**ZNF93 – Zinc finger protein 93, Homo sapiens**

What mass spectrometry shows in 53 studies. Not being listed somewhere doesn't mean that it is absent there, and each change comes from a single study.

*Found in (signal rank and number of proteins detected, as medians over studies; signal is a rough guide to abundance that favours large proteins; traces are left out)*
* hESC-derived organoids: rank 1600 of 7200 (1 study)
* trophectoderm-like cells: rank 2600 of 8600 (1 study)
* MAST109 cells: rank 3000 of 8700 (1 study)
* SEM cells: rank 3200 of 8100 (1 study)
* induced pluripotent stem cells: rank 3300 of 7900 (8 studies, middle half 2600 to 3900)
* D283 Med cells: rank 3700 of 9600 (1 study)
* embryonic stem cells: rank 3900 of 9000 (3 studies, 2500 to 5500)
* iPSC-derived midbrain progenitor cells: rank 3500 of 6700 (1 study)
* iPSC-derived cardiac cells: rank 3600 of 6800 (1 study)
* 1321N1 cells: rank 4600 of 11000 (1 study)
* foreskin fibroblasts: rank 4200 of 9000 (1 study)
* embryoid bodies: rank 3100 of 4700 (1 study)
* KCNR cells: rank 4400 of 8700 (1 study)
* MV4-11 cells: rank 3900 of 7000 (2 studies, 3200 to 4600)
* THP-1 cells: rank 3800 of 6200 (4 studies, 2500 to 4400)
* SET-2 cells: rank 3700 of 5900 (1 study)
* Mast97 cells: rank 4700 of 8700 (1 study)
* 2-cell embryo: rank 3900 of 6100 (1 study)
* RS4;11 cells: rank 3900 of 5800 (1 study)
* K562 cells: rank 4400 of 7500 (3 studies, 4400 to 5100)
* stem cell-derived cerebral organoids: rank 3800 of 5600 (1 study)
* NCI-H660 cells: rank 5200 of 9500 (1 study)
* Huh7 cells: rank 5400 of 10000 (2 studies, 5300 to 5500)
* T-ALL cells: rank 4800 of 7500 (1 study)
* SH-SY5Y cells: rank 5300 of 8700 (1 study)
* MDA-MB-468 cells: rank 5400 of 8800 (2 studies, 3700 to 7200)
* Merkel cell carcinoma xenograft tumor (Homo sapiens with Mus musculus): rank 6000 of 11000 (1 study)
* MCF-7 cells: rank 5300 of 7800 (1 study)
* NCI-H1975 cells: rank 5500 of 7900 (1 study)

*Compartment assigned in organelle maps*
* nucleus: NCI-H1975 cells, NCI-H2009 cells

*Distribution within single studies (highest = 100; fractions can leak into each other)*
* HCC1187 cells 100, MCF7 cells 83, BT-549 cells 75, LCC2 cells 62, down to SK-BR-3 cells 45
* MDA-MB-453 cells 100, HCC2157 cells 56, SUM185PE cells 52, MDA-MB-468 cells 50, down to HCC1599 cells 22
* embryonic stem cells 100, embryoid bodies 60, foreskin fibroblasts 49
* embryonic stem cells 100, embryoid bodies 66, foreskin fibroblasts 37
* DND-41 cells 100, MOLT-14 cells 99, MOLT-13 cells 90, SUP-B15 cells 87, down to Jurkat cells 9
* MOLM-16 cells 100, NOMO-1 cells 13, K562 cells 10

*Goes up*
* EBV infection (4 days) vs uninfected, in primary B cells isolated from human peripheral blood and cultured: 2.7x (n=3)
* EBV infection (7 days) vs uninfected, in primary B cells isolated from human peripheral blood and cultured: 2.2x (n=3)
* EBV infection (14 days) vs uninfected, in primary B cells isolated from human peripheral blood and cultured: 2.1x (n=3)
* 8 uM Bortezomib (4 h) vs untreated, proliferative cells, in human IMR90 lung fibroblasts: 2.4x (n=4)
* iPSC 201B7 vs parental dermal fibroblasts, in human induced pluripotent stem cells 201B7 vs human dermal fibroblasts HDF1388 in culture: quantified only in iPSC (n=3)
* imatinib-resistant ImR vs parental K562, both drug-free, in human K562 chronic myeloid leukemia cells and their imatinib-resistant derivative ImR: 1.8x (n=4)
* talazoparib (50 nM, 48 h) vs DMSO, in human MEL202 uveal melanoma cells with SF3B1 R625G mutation: 1.3x (n=3)

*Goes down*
* cortical organoids (IDMA medium) vs undifferentiated iPSCs, in 10-week cortical organoids differentiated from human induced pluripotent stem cells vs human induced pluripotent stem cells (UCLiOO017-A-1 line): quantified only in iPSC (n=3)
* embryoid bodies vs iPSCs, in embryoid bodies differentiated from human hi12 iPSCs vs human hi12 induced pluripotent stem cells: 1.4x (n=3)
* embryoid body differentiation vs undifferentiated stem cells, in embryoid bodies differentiated from human H9 embryonic stem cells vs human H9 embryonic stem cells: 1.7x (n=3)
* embryoid body differentiation vs undifferentiated stem cells, in embryoid bodies differentiated from human HS980 embryonic stem cells vs human HS980 embryonic stem cells: 1.5x (n=3)
* acetaminophen vs DMSO vehicle, in human HepG2 hepatoma cells: 1.8x (n=3)
* replicative senescence vs proliferative, both treated with 8 uM Bortezomib for 4 h, in human IMR90 lung fibroblasts: 1.7x (n=4)
* Ngn2-induced neurons (18 days) vs hiPSCs, in human hiPSC-derived Ngn2-induced neurons vs human hiPSCs: 3x (n=2)
* day 1 vs day 0 of neuronal differentiation, in H9 human embryonic stem cells differentiating into induced neurons by NGN2 induction: 1.5x (n=2)
* day 2 vs day 0 of neuronal differentiation, in H9 human embryonic stem cells differentiating into induced neurons by NGN2 induction: 3.1x (n=2)
* day 4 vs day 0 of neuronal differentiation, in H9 human embryonic stem cells differentiating into induced neurons by NGN2 induction: 6.2x (n=2)
* day 6 vs day 0 of neuronal differentiation, in H9 human embryonic stem cells differentiating into induced neurons by NGN2 induction: 4.8x (n=2); this study has 3 more such comparisons
* day 7 of neuronal induction vs undifferentiated iPSCs, in human iPSC-derived cells carrying doxycycline-inducible NGN2, cultured feeder-free: 3.7x (n=3)
* day 14 of neuronal induction vs undifferentiated iPSCs, in human iPSC-derived cells carrying doxycycline-inducible NGN2, cultured feeder-free: 2.4x (n=3)
* day 17 of differentiation vs day 0, in human induced pluripotent stem cells differentiated into keratinocytes in culture: 4.4x (n=5)
* day 7 of neuronal differentiation vs undifferentiated iPSCs, in human KOLF2.1J iPSCs differentiated into neurons in culture: 2.8x (n=5)
* day 5 vs day 0 of doxycycline-induced NGN3 differentiation, in human NGN3-inducible iPSC-derived neurons (NGN3m line) differentiated in culture: 2.8x (n=3)
* day 5 vs day 3 of doxycycline-induced NGN3 differentiation, in human NGN3-inducible iPSC-derived neurons (NGN3m line) differentiated in culture: 2.3x (n=3)
* 10 nM R1881 vs ethanol vehicle, in human LNCaP cells grown in charcoal-stripped serum medium: quantified only in vehicle (n=3)
* ZNF217 knockout vs wild type, in human RC-K8 lymphoma cell clones: 1.9x (n=4)
* 8 days vs 0 min of differentiation, in human pluripotent stem cells differentiating into cerebral organoids: 1.6x (n=4)

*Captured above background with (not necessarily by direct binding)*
* His6-Max pull-down vs His6-GFP control pull-down, in His6-tagged bait pull-downs on m-IMAC columns from human MCF-7 cell lysate: 4.5x (n=3, technical repeats)
* poly(I:C) vs poly(C), in nucleic acid affinity pull-downs from lysates of human THP-1 cells: 5.4x (n=4)

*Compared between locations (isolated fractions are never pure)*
* foreskin fibroblasts vs H9 embryonic stem cells, in Homo sapiens: 2x lower (n=3)
* foreskin fibroblasts vs HS980 embryonic stem cells, in Homo sapiens: 2.7x lower (n=3)

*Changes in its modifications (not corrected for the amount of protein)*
* T616 phosphorylation (P35789): 4 days vs 0 min of differentiation, in human pluripotent stem cells differentiating into cerebral organoids: 1.7x lower (n=4)
* T616 phosphorylation (P35789): 8 days vs 0 min of differentiation, in human pluripotent stem cells differentiating into cerebral organoids: 2.2x lower (n=4)